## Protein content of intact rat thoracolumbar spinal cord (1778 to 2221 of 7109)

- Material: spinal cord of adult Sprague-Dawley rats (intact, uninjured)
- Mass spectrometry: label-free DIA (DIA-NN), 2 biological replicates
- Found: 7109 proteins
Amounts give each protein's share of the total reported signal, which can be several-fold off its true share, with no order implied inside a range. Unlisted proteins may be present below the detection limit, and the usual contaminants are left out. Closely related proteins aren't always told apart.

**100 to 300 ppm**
RIKEN cDNA 6430548M08 gene like (6430548M08Rikl) [D4A3C2]; ATP-binding cassette, subfamily A (ABC1), member 8a (Abca8a) [D3ZCF8]; Ankyrin repeat- and BTB/POZ domain-containing protein 3 (Abtb3) [D3Z9Y5]; Acyl-coenzyme A thioesterase 13 (Acot13) [D3ZA93]; Disintegrin and metalloproteinase domain-containing protein 10 (Adam10) [Q10743]; Adhesion G protein-coupled receptor L1 (Adgrl1) [O88917]; A-kinase anchor protein 10, mitochondrial (Akap10) [A0A8I5ZY40]; Ankyrin repeat and MYND domain-containing protein 2 (Ankmy2) [A0A0G2K8N6]; Annexin (Anxa11) [F7FLB7]; AP-3 complex subunit delta-1 (Ap3d1) [A0A8I6AM24]; ADP-ribosylation factor like GTPase 6 interacting protein 1 (Arl6ip1) [Q7TMZ5]; Phospholipid-transporting ATPase (Atp9a) [A0A8I6GI47]; Beta-2-microglobulin (B2m) [P07151]; Transcription factor BTF3 (Btf3l6) [M0R5M7]; Complement C1q subcomponent subunit B (C1qb) [P31721]; Voltage-dependent P/Q-type calcium channel subunit alpha (Cacna1a) [A0A0G2JXK1]; Cyclin-dependent kinase 14 (Cdk14) [A0A8I5ZUH6]; Carboxylesterase 1C (Ces1c) [P10959]; Choline O-acetyltransferase (Chat) [P32738]; Calponin-3 (Cnn3) [P37397]; Ciliary neurotrophic factor (Cntf) [G3V7M6]; Collagen alpha-1(XVIII) chain (Col18a1) [A0A8I6GLR1]; Atypical kinase COQ8B, mitochondrial (Coq8b) [Q6AY19]; Coronin (Coro1b) [A0A8I5ZSU6]; Src substrate cortactin (Cttn) [D3ZGE6]; DCN1-like protein (Dcun1d1) [A0A8I5Y621]; DENN domain containing 4C (Dennd4c) [A0A0G2K089]; Disks large homolog 4 (Dlg4) [A0A8I5ZP61]; Dystrophin (Dmd) [P11530].
DnaJ homolog subfamily A member 2 (Dnaja2) [O35824]; dipeptidyl-peptidase IV (Dpp8) [D3ZHQ1]; Dual specificity protein phosphatase 23 (Dusp23) [D3ZRL3]; Enoyl-CoA delta isomerase 2 (Eci2) [Q5XIC0]; Extracellular leucine-rich repeat and fibronectin type III domain containing 2 (Elfn2) [D3ZH36]; Protein enabled homolog (Enah) [A0A8I5ZT50]; Epsin 1 (Epn1) [A0A8I6GJL1]; Endoplasmic reticulum metallopeptidase 1 (Ermp1) [Q6UPR8]; Persulfide dioxygenase ETHE1, mitochondrial (Ethe1) [A6J903]; Exocyst complex component 4 (Exoc4) [Q62824]; Ezrin (Ezr) [P31977]; Phenylalanine--tRNA ligase beta subunit (Farsb) [Q68FT7]; L-fucose kinase (Fcsk) [A0A0G2JVI4]; Squalene synthase (Fdft1) [Q02769]; peptidylprolyl isomerase (Fkbp2) [D3ZZR9]; Glycine--tRNA ligase (Gars1) [Q5I0G4]; Glucosylceramidase (Gba1) [M0R3L8]; Glutamate--cysteine ligase catalytic subunit (Gclc) [P19468]; Stalled ribosome sensor GCN1 (Gcn1) [F1LRI5]; GDP-L-fucose synthase (Gfus) [G3V762]; Glutaredoxin-1 (Glrx) [Q9ESH6]; Guanine nucleotide-binding protein subunit beta-5 (Gnb5) [P62882]; G protein-coupled receptor kinase (Grk6) [A0A0G2K6E5]; Guanylate kinase (Guk1) [A0A8I6GLP0]; Potassium/sodium hyperpolarization-activated cyclic nucleotide-gated channel 2 (Hcn2) [Q9JKA9]; E3 ubiquitin-protein ligase (Hectd1) [D3ZLS5]; Integrin alpha FG-GAP repeat containing 1 (Itfg1) [A6KDC8]; Voltage-gated potassium channel subunit beta-2 (Kcnab2) [P62483]; Ragulator complex protein LAMTOR3 (Lamtor3) [Q5U204].
Leucine carboxyl methyltransferase 1 (Lcmt1) [Q6P4Z6]; Leucine rich repeats and calponin homology domain containing 1 (Lrch1) [A0A8I5Y080]; LysM and putative peptidoglycan-binding domain-containing protein 2 (Lysmd2) [A0A8J8XSR6]; Malic enzyme (Me2) [A0A0G2K502]; Mitoguardin 2 (Miga2) [A0A0G2KAE6]; Large ribosomal subunit protein mL46 (Mrpl46) [Q5RK00]; Myotrophin (Mtpn) [P62775]; Methionine synthase (Mtr) [Q9Z2Q4]; E3 ubiquitin-protein ligase MYCBP2 (Mycbp2) [A0A1W2Q679]; N(alpha)-acetyltransferase 15, NatA auxiliary subunit (Naa15) [A0A8I6A145]; Nucleosome assembly protein 1-like 1 (Nap1l1) [A0A8I6A6I2]; Nipped-B protein (Nipbl) [A0A8I6AXR8]; Dynamin-like GTPase OPA1, mitochondrial (Opa1) [A0A8I6A517]; 3-oxoacyl-[acyl-carrier-protein] synthase, mitochondrial (Oxsm) [G3V6R7]; Protein kinase C and casein kinase substrate in neurons 3 (Pacsin3) [A0A0G2JXX4]; Pyruvate carboxylase, mitochondrial (Pc) [P52873]; Neuroendocrine convertase 2 (Pcsk2) [P28841]; Programmed cell death protein 5 (Pdcd5) [D4ADF5]; Prefoldin subunit 1 (Pfdn1) [A0A8I6A8A6]; Prefoldin subunit 2 (Pfdn2) [B0BN18]; Phosphoglucomutase 5 (Pgm5) [A0A8I6AHF8]; Pyridoxal phosphate homeostasis protein (Plpbp) [D3ZCA0]; Serum paraoxonase/arylesterase 2 (Pon2) [Q6AXM8]; inorganic diphosphatase (Ppa1) [F7EPH4]; Amine oxidase (Ppox) [D3ZVN7]; Serine/threonine-protein phosphatase 2A 55 kDa regulatory subunit B alpha isoform (Ppp2r2a) [P36876]; cAMP-dependent protein kinase type II-beta regulatory subunit (Prkar2b) [P12369]; Phosphoribosyl pyrophosphate synthase-associated protein 2 (Prpsap2) [O08618]; Proteasome subunit alpha type (Psma3) [A0A8I6B1E1].
Proteasome subunit beta type-7 (Psmb7) [Q9JHW0]; Proteasome activator complex subunit 2 (Psme2) [Q63798]; protein-tyrosine-phosphatase (Ptprm) [A0A0G2K8V0]; Receptor-type tyrosine-protein phosphatase S (Ptprs) [Q64605]; Pyrroline-5-carboxylate reductase 3 (Pycr3) [A0A8I5Y6S6]; KH domain-containing RNA-binding protein QKI (Qki) [Q91XU1]; Ras-related protein Rab-24 (Rab24) [A0A096MKB0]; Rab GTPase-binding effector protein 2 (Rabep2) [Q62835]; E3 SUMO-protein ligase RanBP2 (Ranbp2) [A0A8I5YC36]; Rap1 GTPase-activating protein (Rap1gap) [A0A8I6AU92]; Ras-interacting protein 1 (Rasip1) [A0A8L2QHS0]; GTP-binding protein Rheb (Rheb) [Q62639]; Ras homolog family member F, filopodia associated (Rhof) [D3ZRB3]; RIMS-binding protein 2 (Rimbp2) [Q9JIR1]; RNA-binding protein RO60 (Ro60) [D3ZRN5]; Rho-associated protein kinase 1 (Rock1) [Q63644]; RNA polymerase II-associated protein 1 (Rpap1) [Q3T1I9]; Large ribosomal subunit protein eL15 (Rpl15) [P61314]; Large ribosomal subunit protein uL24 (Rpl26) [G3V6I9]; Large ribosomal subunit protein uL4 (Rpl4) [Q6P3V9]; Large ribosomal subunit protein eL6 (Rpl6) [P21533]; Small ribosomal subunit protein eS4 (Rps4x) [P62703]; Small ribosomal subunit protein uS2 (Rpsa) [P38983]; RNA-splicing ligase RtcB homolog (Rtcb) [Q6AYT3]; Serine--tRNA ligase, cytoplasmic (Sars1) [A0A0G2JZG7]; SET binding factor 1 (Sbf1) [M0RAP5]; SEC14-like lipid binding 2 (Sec14l2) [F7F3C3]; Neuronal-specific septin-3 (Septin3) [A0A8I6AME4]; Septin (Septin5) [D3ZDH8].
Solute carrier family 11 member 2 (Slc11a2) [A0A140TAD8]; Alpha-synuclein (Snca) [P37377]; U1 small nuclear ribonucleoprotein 70 kDa (Snrnp70) [A0A8I6G5W4]; Signal recognition particle subunit SRP54 (Srp54) [Q6AYB5]; Serine racemase (Srr) [Q76EQ0]; Translocon-associated protein subunit delta (Ssr4) [Q07984]; Syntaxin binding protein 5L (Stxbp5l) [D3ZU84]; Synergin gamma (Synrg) [A0A096MJZ7]; Transforming, acidic coiled-coil containing protein 1 (Tacc1) [A0A0G2K9K2]; TBC1 domain family member 13 (Tbc1d13) [D4AEG7]; Tudor and KH domain-containing protein (Tdrkh) [G3V8T7]; Mitochondrial import inner membrane translocase subunit Tim8 A (Timm8a) [Q9WVA1]; TATA element modulatory factor 1 (Tmf1) [A0A0G2JZ48]; Tropomodulin-2 (Tmod2) [P70566]; Thioredoxin-related transmembrane protein 4 (Tmx4) [A0A8I6GKD2]; DNA topoisomerase 2 (Top2b) [A0A8I5Y7L4]; Tubulin gamma complex component 3 (Tubgcp3) [A0A0G2JUU7]; E2 ubiquitin-conjugating enzyme (Ube2e2) [A0A8I6A2G8]; E2 ubiquitin-conjugating enzyme (Ube2r2) [A0A8J8Y4N8]; E3 ubiquitin-protein ligase (Ubr1) [A0A8I5ZZN6]; Ubiquitin protein ligase E3 component n-recognin 4 (Ubr4) [A0A0G2JU89]; Uroporphyrinogen decarboxylase (Urod) [B0BN55].

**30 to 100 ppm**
ATP-binding cassette sub-family A member 2 (Abca2) [Q9ESR9]; ATP-binding cassette sub-family E member 1 (Abce1) [D3ZD23]; 3-ketoacyl-CoA thiolase B, peroxisomal (Acaa1b/Acaa1a) [P07871]; Complex I assembly factor ACAD9, mitochondrial (Acad9) [B1WC61]; Arf-GAP with coiled-coil, ANK repeat and PH domain-containing protein 2 (Acap2) [Q5FVC7]; Tartrate-resistant acid phosphatase type 5 (Acp5) [P29288]; Lysophosphatidic acid phosphatase type 6 (Acp6) [Q4FZU0]; Long-chain-fatty-acid--CoA ligase 1 (Acsl1) [P18163]; Actin, aortic smooth muscle (Acta2) [P62738]; ADAM metallopeptidase domain 22 (Adam22) [A0A8I5Y6E8]; ADAM metallopeptidase domain 23 (Adam23) [A0A8I6AMQ9]; Adhesion G protein-coupled receptor L3 (Adgrl3) [Q9Z173]; Adenylosuccinate synthetase isozyme 2 (Adss2) [D4AEP0]; Protein argonaute-2 (Ago2) [Q9QZ81]; AHNAK nucleoprotein 2 (Ahnak2) [A0A8I6AAE1]; Aldehyde dehydrogenase X, mitochondrial (Aldh1b1) [Q66HF8].
Alsin (Als2) [P0C5Y8]; Rabankyrin-5 (Ankfy1) [A0A8I5Y6Q8]; Annexin (Anxa7) [A0A8I6A9P3]; MICOS complex subunit (Apoo) [A0A8I6A768]; Rho GTPase-activating protein 21 (Arhgap21) [A0A8I5ZNY8]; Rho GTPase-activating protein 44 (Arhgap44) [F1LQX4]; Rho GDP dissociation inhibitor beta (Arhgdib) [A0A8I5ZXI2]; Argininosuccinate synthase (Ass1) [P09034]; Autophagy related 2B (Atg2b) [F1MAF8]; Sodium/potassium-transporting ATPase subunit beta-3 (Atp1b3) [Q63377]; Large proline-rich protein BAG6 (Bag6) [Q6MG49]; BCAS3 microtubule associated cell migration factor (Bcas3) [A0A8I6A420]; BH3-interacting domain death agonist (Bid) [Q9JLT6]; Protein BRICK1 (Brk1) [D3ZUP5]; Complement component 1 Q subcomponent-binding protein, mitochondrial (C1qbp) [O35796]; Similar to human chromosome 1 open reading frame 174 (C5h1orf174) [A0A8I6A2P3].
Calcium voltage-gated channel auxiliary subunit alpha2delta 1 (Cacna2d1) [A0A8J8XTR6]; Cell adhesion molecule 1 (Cadm1) [A0A0G2JUT1]; Calcitonin gene-related peptide type 1 receptor (Calcrl) [Q63118]; Adenylyl cyclase-associated protein 2 (Cap2) [P52481]; F-actin-capping protein subunit alpha-1 (Capza1) [B2GUZ5]; Peripheral plasma membrane protein CASK (Cask) [Q62915]; Caspase-9 (Casp9) [Q9JHK1]; Coiled-coil and C2 domain-containing protein 1B (Cc2d1b) [Q5FVK6]; Coiled-coil domain-containing protein 115 (Ccdc115) [B2GV96]; Coiled-coil domain-containing protein 43 (Ccdc43) [Q5BK07]; Coiled-coil domain-containing protein 91 (Ccdc91) [Q6AY97]; Cyclin Y (Ccny) [A0A8I5ZU57]; Cell division cycle 16 (Cdc16) [Q4V884]; Hsp90 co-chaperone Cdc37 (Cdc37) [Q63692]; CDK5 regulatory subunit-associated protein 3 (Cdk5rap3) [Q9JLH7]; Coiled-coil-helix-coiled-coil-helix domain containing 3 (Chchd3) [A0A8I6AD55].
MICOS complex subunit Mic25 (Chchd6) [D4A7N1]; ATP-dependent Clp protease proteolytic subunit (Clpp) [M0RAD5]; Clustered mitochondria protein homolog (Cluh) [A0A0U1RRV5]; C-Maf-inducing protein (Cmip) [A0A8I6A9M1]; Canopy FGF signaling regulator 2 (Cnpy2) [A0JN30]; Conserved oligomeric Golgi complex subunit 2 (Cog2) [D3ZT01]; COMM domain-containing protein 5 (Commd5) [G3V6K0]; Carboxypeptidase M (Cpm) [D4A9Q5]; Cleavage and polyadenylation specificity factor subunit 7 (Cpsf7) [Q5XI29]; Cellular retinoic acid-binding protein 1 (Crabp1) [P62966]; Cysteine-rich protein 1 (Crip1) [P63255]; Cytoplasmic tRNA 2-thiolation protein 2 (Ctu2) [Q3B7U4]; Protein CUSTOS (Custos) [Q5I034]; Protein CASP (Cux1) [F1M8J7]; Spliceosome-associated protein CWC27 homolog (Cwc27) [Q5XIB2]; Cytochrome P450 2D4 (Cyp2d4) [Q64680].
Cholesterol 24-hydroxylase (Cyp46a1) [F7EN52]; D-amino-acid oxidase (Dao) [O35078]; Drebrin (Dbn1) [Q07266]; Dynactin subunit 2 (Dctn2) [Q6AYH5]; DDHD domain containing 2 (Ddhd2) [A0A8I6AUM0]; DnaJ heat shock protein family (Hsp40) member B1 (Dnajb1) [D3ZUU5]; DnaJ homolog subfamily C member 9 (Dnajc9) [F7FIQ4]; Aspartyl aminopeptidase (Dnpep) [A0A8I6A8L3]; Dedicator of cytokinesis 10 (Dock10) [A0A8I5ZNM2]; Dedicator of cytokinesis 9 (Dock9) [A0A8I6AKR0]; Dihydropyrimidinase-related protein 4 (Dpysl4) [Q62951]; D-aminoacyl-tRNA deacylase (Dtd1) [B0K014]; Dual specificity protein phosphatase 12 (Dusp12) [Q9JIM4]; Cytoplasmic dynein 1 light intermediate chain 2 (Dync1li2) [Q62698]; Endothelial differentiation-related factor 1 (Edf1) [P69736]; Elongation factor 1-alpha 1 (Eef1a1) [P62630].
Elongation factor 1-delta (Eef1d) [A0A8I5ZWY7]; Protein EFR3 homolog A (Efr3a) [A0A8I6ADR8]; EH domain binding protein 1 (Ehbp1) [A0A8I5ZKB4]; EH domain-containing protein 1 (Ehd1) [Q641Z6]; EH-domain containing 4 (Ehd4) [Q8R3Z7]; Interferon-induced, double-stranded RNA-activated protein kinase (Eif2ak2) [Q63184]; RNA helicase (Eif4a1) [F7F7A6]; Alpha-endosulfine (Ensa) [A0A8I6G7F4]; Endoplasmic reticulum-Golgi intermediate compartment protein (Ergic1) [A0A8I5Y591]; Endoplasmic reticulum resident protein 29 (Erp29) [P52555]; Extended synaptotagmin-2 (Esyt2) [A0A8I6A660]; Fatty acid-binding protein, heart (Fabp3) [P07483]; FERM, ARHGEF and pleckstrin domain-containing protein 1 (Farp1) [F1LYQ8]; F-box protein 44 (Fbxo44) [D4A6R1]; FRY microtubule binding protein (Fry) [A0A8I6G1L6]; FYVE and coiled-coil domain-containing protein 1 (Fyco1) [D3Z9D2].
Lysosomal alpha-glucosidase (Gaa) [Q6P7A9]; Gamma-aminobutyric acid receptor-associated protein-like 1 (Gabarapl1) [Q0VGK0]; Gamma-aminobutyric acid receptor-associated protein-like 2 (Gabarapl2) [P60522]; 1,4-alpha-glucan branching enzyme (Gbe1) [A0A096MJY6]; Glutamate--cysteine ligase regulatory subunit (Gclm) [P48508]; Glycosyltransferase 1 domain-containing protein 1 (Glt1d1) [D3ZUX2]; Mannose-1-phosphate guanylyltransferase catalytic subunit beta (Gmppb) [D4A746]; Guanine nucleotide-binding protein subunit alpha-12 (Gna12) [Q63210]; Guanine nucleotide-binding protein G(I)/G(S)/G(O) subunit gamma-13 (Gng13) [G3V8Y0]; Glucosamine-6-phosphate isomerase (Gnpda1) [A0A8I6AB87]; Glycerophosphocholine phosphodiesterase GPCPD1 (Gpcpd1) [Q80VJ4]; G protein-coupled receptor 158 (Gpr158) [A0A0A0MY13]; glutathione transferase (Gstt3) [A0A8I5ZLR0]; Guanylate cyclase soluble subunit alpha-2 (Gucy1a2) [Q9WVI4]; Hyaluronan and proteoglycan link protein 1 (Hapln1) [P03994]; Potassium/sodium hyperpolarization-activated cyclic nucleotide-gated channel 1 (Hcn1) [Q9JKB0].
Beta-hexosaminidase subunit alpha (Hexa) [Q641X3]; Heterogeneous nuclear ribonucleoprotein D-like (Hnrnpdl) [A0A0G2KAZ7]; Heterochromatin protein 1-binding protein 3 (Hp1bp3) [Q6P747]; Hippocalcin-like protein 1 (Hpcal1) [P62749]; (3R)-3-hydroxyacyl-CoA dehydrogenase (Hsd17b8) [Q6MGB5]; Inactive hydroxysteroid dehydrogenase-like protein 1 (Hsdl1) [Q4V8B7]; Hydroxysteroid dehydrogenase-like protein 2 (Hsdl2) [Q4V8F9]; Insulin-like growth factor-binding protein 2 (Igfbp2) [P12843]; DNA-binding protein SMUBP-2 (Ighmbp2) [Q9EQN5]; IgLON family member 5 (Iglon5) [F1LVR0]; Ras GTPase-activating-like protein IQGAP1 (Iqgap1) [G3V7Q7]; Integrin beta (Itgb2) [A0A8I5ZTY9]; KIAA1671 homolog (Kiaa1671) [A0A0G2JZ88]; GTPase KRas (Kras) [P08644]; Leucine-rich repeat LGI family, member 2 (Lgi2) [B5DF14]; LHFPL tetraspan subfamily member 2 protein (Lhfpl2) [D4A0X7].
Protein lin-7 homolog B (Lin7b) [Q9Z252]; Lipoyl amidotransferase LIPT1, mitochondrial (Lipt1) [A0A8I5ZRJ8]; Lon protease homolog, mitochondrial (Lonp1) [Q924S5]; Low-density lipoprotein receptor-related protein 11 (Lrp11) [F1M753]; Volume-regulated anion channel subunit LRRC8A (Lrrc8a) [Q4V8I7]; Acyl-protein thioesterase 2 (Lypla2) [Q9QYL8]; Mono-ADP ribosylhydrolase 1 (Macrod1) [A0A8I6AN55]; Amine oxidase (Maoa) [A0A8I6AT92]; C-Jun-amino-terminal kinase-interacting protein 3 (Mapk8ip3) [E9PSK7]; Microtubule-associated serine/threonine-protein kinase 1 (Mast1) [Q810W7]; Calcium uniporter protein (Mcu) [M0RDI5]; Methyl-CpG-binding protein 2 (Mecp2) [Q00566]; Methionine aminopeptidase 2 (Metap2) [P38062]; Mitochondrial intermediate peptidase (Mipep) [F1LPX0]; E3 ubiquitin-protein ligase makorin-2 (Mkrn2) [F7EMI5]; MMS19 nucleotide excision repair protein (Mms19) [A0A8I5Y1K6].
Adenylyltransferase and sulfurtransferase MOCS3 (Mocs3) [D4A8L5]; Myeloperoxidase (Mpo) [A0A0G2K1A2]; C-type mannose receptor 2 (Mrc2) [Q4TU93]; Large ribosomal subunit protein bL12m (Mrpl12) [D3ZXF9]; Large ribosomal subunit protein mL48 (Mrpl48) [A0A8I5Y9S3]; Small ribosomal subunit protein mS31 (Mrps31) [B0BN56]; Small ribosomal subunit protein uS9m (Mrps9) [A6INQ7]; Protein misato homolog 1 (Msto1) [D3ZMW3]; NADH-ubiquinone oxidoreductase chain 5 (Mt-nd5) [P11661]; Metastasis associated 1 family, member 2 (Mta2) [F7F888]; Phosphatidylinositol-3,5-bisphosphate 3-phosphatase MTMR2 (Mtmr2) [D3ZA31]; Myelin expression factor 2 (Myef2) [A0A0G2K402]; Myosin light chain 6B like 1 (Myl6bl1) [D3ZHA7]; Myosin light chain kinase, smooth muscle (Mylk) [A0A8I6A5J5]; Unconventional myosin-Ib (Myo1b) [Q05096]; Unconventional myosin-VI (Myo6) [A0A8I5Y7N7].
N-acetylneuraminate-9-phosphate synthase (Nans) [A0A8I6GKW3]; Nuclear receptor coactivator 7 (Ncoa7) [A0A8I6A0R1]; NADH dehydrogenase [ubiquinone] 1 alpha subcomplex subunit 6 (Ndufa6) [D4A3V2]; NADH dehydrogenase [ubiquinone] iron-sulfur protein 6, mitochondrial (Ndufs6) [M0RAX2]; NADH:ubiquinone oxidoreductase subunit V3 (Ndufv3) [A0A8I6AEG4]; E3 ubiquitin-protein ligase NEDD4-like (Nedd4l) [A0A8I6A4L5]; Serine/threonine-protein kinase Nek9 (Nek9) [A0A8I6AQL7]; Nexilin (Nexn) [Q9Z2J4]; Nucleolar and coiled-body phosphoprotein 1 (Nolc1) [P41777]; Nucleophosmin (Npm1) [D3ZXI2]; Neurexin 1 (Nrxn1) [A0A8I6GKH3]; Nucleoside-triphosphatase, cancer-related (Ntpcr) [D4A478]; Tyrosine-protein kinase receptor (Ntrk2) [A0A0G2K5X6]; Nudix hydrolase 11 (Nudt11) [D3ZYH3]; Nucleoporin 160 (Nup160) [A0A8I5ZXX5]; Nucleoporin NUP35 (Nup35) [Q68FY1].
P2X purinoceptor 5 (P2rx5) [P51578]; Protein kinase C and casein kinase substrate in neurons 2 protein (Pacsin2) [Q9QY17]; Serine/threonine-protein kinase PAK 2 (Pak2) [Q64303]; Protocadherin 1 (Pcdh1) [A0A0G2K6T9]; Protein piccolo (Pclo) [D3Z9C7]; Choline-phosphate cytidylyltransferase A (Pcyt1a) [P19836]; Peptide deformylase (Pdf) [F1LVY9]; [Pyruvate dehydrogenase (acetyl-transferring)] kinase isozyme 2, mitochondrial (Pdk2) [Q64536]; Pyridoxal-dependent decarboxylase domain-containing protein 1 (Pdxdc1) [G3V6B0]; Chronophin (Pdxp) [Q8VD52]; Phagosome assembly factor 1 (Phaf1) [O08654]; Phytanoyl-CoA hydroxylase-interacting protein (Phyhip) [Q568Z9]; 1-phosphatidylinositol 3-phosphate 5-kinase (Pikfyve) [A0A8I5YBG1]; Phosphatidylinositol transfer protein, membrane-associated 2 (Pitpnm2) [A0A8I6AUE0]; Plakophilin 4 (Pkp4) [A0A8I6A222]; Plexin-B3 (Plxnb3) [D3ZLH5].
Pro-MCH (Pmch) [P14200]; Purine nucleoside phosphorylase (Pnp) [P85973]; PTPRF interacting protein alpha 3 (Ppfia3) [F1LSE6]; Serine/threonine-protein phosphatase 2A 56 kDa regulatory subunit (Ppp2r5c) [A0A8I6AKJ3]; Peroxiredoxin-4 (Prdx4) [Q9Z0V5]; Protein kinase C epsilon type (Prkce) [Q6DUV1]; Protein arginine N-methyltransferase 1 (Prmt1) [Q63009]; Major prion protein (Prnp) [P13852]; U4/U6 small nuclear ribonucleoprotein Prp3 (Prpf3) [A0A0G2JTI7]; Proline-rich transmembrane protein 2 (Prrt2) [D3ZFB6]; Protein prune homolog 2 (Prune2) [A0A8I6A8C3]; 26S proteasome non-ATPase regulatory subunit 10 (Psmd10) [A0A8I5ZXW8]; 26S proteasome non-ATPase regulatory subunit 13 (Psmd13) [B0BN93]; Prostaglandin reductase 2 (Ptgr2) [Q5BK81]; Tyrosine-protein phosphatase non-receptor type 12 (Ptpn12) [G3V7Q4]; Tyrosine-protein phosphatase non-receptor type (Ptpn6) [A0A0G2K163].
Receptor-type tyrosine-protein phosphatase epsilon (Ptpre) [B2GV87]; Receptor-type tyrosine-protein phosphatase-like N (Ptprn) [Q63259]; Rab GTPase-binding effector protein 1 (Rabep1) [O35550]; Geranylgeranyl transferase type-2 subunit alpha (Rabggta) [Q08602]; Small ribosomal subunit protein RACK1 (Rack1) [P63245]; RAP1 GTPase activating protein 2 (Rap1gap2) [A0A8I6A3Q4]; NADP-retinol dehydrogenase (Rdh13) [D3ZFR9]; RALBP1 associated Eps domain containing 1 (Reps1) [A0A0G2JZY3]; Rho family-interacting cell polarization regulator 2 (Ripor2) [Q7TP54]; RNA ligase 1 (Rlig1) [A0A0G2K1U3]; Roundabout guidance receptor 1 (Robo1) [A0A8I5ZX35]; Large ribosomal subunit protein uL14 (Rpl23) [P62832]; Large ribosomal subunit protein eL31 (Rpl31) [P62902]; 40S ribosomal protein S12 (Rps12l11) [A0A8I6G807]; Small ribosomal subunit protein uS8 (Rps15a) [P62246]; Small ribosomal subunit protein eS17 (Rps17) [P04644].
Ribosomal protein S6 kinase delta-1 (Rps6kc1) [A0A0G2KB60]; Small ribosomal subunit protein eS8 (Rps8) [P62243]; Regulatory-associated protein of mTOR (Rptor) [A0A8I6ANV2]; Ribosome-binding protein 1 (Rrbp1) [F1M853]; RNA 3'-terminal phosphate cyclase (Rtca) [F6PU86]; Sterile alpha motif domain-containing protein 9-like (Samd9l) [A0A0G2JVT8]; SANT and BTB domain regulator of class switch recombination (Sanbr) [A1A5R8]; Squamous cell carcinoma antigen recognized by T-cells 3 (Sart3) [D3ZAS8]; Secretogranin-2 (Scg2) [P10362]; Secretogranin-3 (Scg3) [F1M7L6]; Retinoid-inducible serine carboxypeptidase (Scpep1) [Q920A6]; Signal peptidase complex catalytic subunit SEC11A (Sec11a) [P42667]; Protein transport protein SEC23 (Sec23b) [D3ZCT7]; Protein transport protein Sec31A (Sec31a) [Q9Z2Q1]; Translocation protein SEC62 (Sec62) [A0A8I6A8V9]; Serpin B6 (Serpinb6a) [A6J7I2].
Sideroflexin-3 (Sfxn3) [Q9JHY2]; Sideroflexin-5 (Sfxn5) [Q8CFD0]; Small glutamine-rich tetratricopeptide repeat-containing protein alpha (Sgta) [O70593]; Tyrosine-protein phosphatase non-receptor type substrate 1 (Sirpa) [P97710]; Superkiller complex protein 8 (Skic8) [Q4V7A0]; long-chain-fatty-acid--CoA ligase (Slc27a3) [D3ZJA9]; Choline transporter-like protein 2 (Slc44a2) [B4F795]; SWI/SNF related, matrix associated, actin dependent regulator of chromatin, subfamily c, member 2 (Smarcc2) [D4A510]; SWI/SNF-related matrix-associated actin-dependent regulator of chromatin subfamily E member 1 (Smarce1) [Q56A18]; Nonsense-mediated mRNA decay factor SMG8 (Smg8) [D3ZQ80]; Protein-lysine N-trimethyltransferase SMYD5 (Smyd5) [A0A8I5ZK80]; Small nuclear ribonucleoprotein polypeptide A' (Snrpa1) [D3ZZR5]; Sorting nexin (Snx6) [A0A8I5ZS69]; Sorbitol dehydrogenase (Sord) [P27867]; Sortilin (Sort1) [O54861]; Spastin (Spast) [B2RYN7].
Sorcin (Sri) [A0A8I5Y9M9]; Serine/arginine-rich splicing factor 3 (Srsf3) [A0A8I6A2P1]; StAR-related lipid transfer protein 5 (Stard5) [D3ZN38]; Signal transducer and activator of transcription 5B (Stat5b) [P52632]; Serine/threonine-protein kinase 3 (Stk3) [O54748]; Serine-threonine kinase receptor-associated protein (Strap) [Q5XIG8]; Synaptoporin (Synpr) [P22831]; Synaptotagmin-11 (Syt11) [O08835]; Transgelin-2 (Tagln2) [Q5XFX0]; Protein TANC2 (Tanc2) [A0A0G2K9J0]; Transducin beta-like protein 2 (Tbl2) [M0RCS2]; TRPM8 channel-associated factor 1 (Tcaf1) [D3Z8A4]; T-complex 11 like 1 (Tcp11l1) [A0A0G2K6F1]; Tuftelin-interacting protein 11 (Tfip11) [Q5U2Y6]; Thyroid hormone receptor-associated protein 3 (Thrap3) [Q5M7V8]; Mitochondrial import inner membrane translocase subunit Tim9 (Timm9) [Q9WV97].
Toll-like receptor 2 (Tlr2) [E9PTD9]; Transmembrane and coiled-coil domain family 3 (Tmcc3) [D3ZLE2]; Transmembrane protein 126A (Tmem126a) [Q5HZA9]; Transmembrane and ubiquitin-like domain-containing protein 1 (Tmub1) [Q53AQ4]; Thioredoxin-related transmembrane protein 2 (Tmx2) [Q5XIK2]; Mitochondrial import receptor subunit TOM34 (Tomm34) [Q3KRD5]; Mitochondrial import receptor subunit TOM40B (Tomm40l) [A4F267]; Nucleoprotein TPR (Tpr) [F1MA98]; Translationally-controlled tumor protein (Tpt1-ps1) [A0A8I6ANT5]; Trafficking protein particle complex subunit 9 (Trappc9) [E9PU02]; E3 ubiquitin/ISG15 ligase TRIM25 (Trim25) [D4A9N5]; E3 ubiquitin-protein ligase TRIM32 (Trim32) [Q66H79]; Cdc42-interacting protein 4 (Trip10) [P97531]; tRNA methyltransferase 10 homolog C (Trmt10c) [Q5U2R4]; Transient receptor potential cation channel subfamily M member 3 (Trpm3) [A0A8I5ZWW2]; Ubiquitin-protein ligase E3C (Ube3c) [A0A1B0GWW0].
Ubiquitin carboxyl-terminal hydrolase 25 (Usp25) [A0A8I5ZPF8]; Vesicle-associated membrane protein 7 (Vamp7) [Q9JHW5]; Vacuolar ATPase assembly factor VMA21 (Vma21) [D3ZM03]; Vacuolar protein sorting 13 homolog C (Vps13c) [A0A8I5ZMR7]; Vacuolar protein sorting 13 homolog D (Vps13d) [A0A0G2JYD4]; Vacuolar protein sorting-associated protein 18 homolog (Vps18) [B5DFJ4]; Vacuolar protein sorting-associated protein 26A (Vps26a) [Q6AY86]; Vacuolar protein sorting-associated protein 37A (Vps37a) [A6JPV3]; von Willebrand factor A domain-containing protein 5A (Vwa5al1) [A0A8I5Y0W2]; Wiskott-Aldrich syndrome protein family member (Wasf2) [Q5FWU0]; WW domain binding protein 2 (Wbp2) [A0A8I6A940]; WD repeat-containing protein 44 (Wdr44) [A0A0G2K7S6]; non-specific serine/threonine protein kinase (Wnk2) [A0A0G2KAS8]; DNA repair protein XRCC4 (Xrcc4) [A0A8I5Y5Z6]; ATP-dependent zinc metalloprotease YME1L1 (Yme1l1) [Q925S8]; Protein archease (Zbtb8os) [M0R5Y9].
Zinc finger FYVE domain-containing protein 16 (Zfyve16) [D4ADF6]; E3 ubiquitin-protein ligase ZNRF2 (Znrf2) [M0RBD9].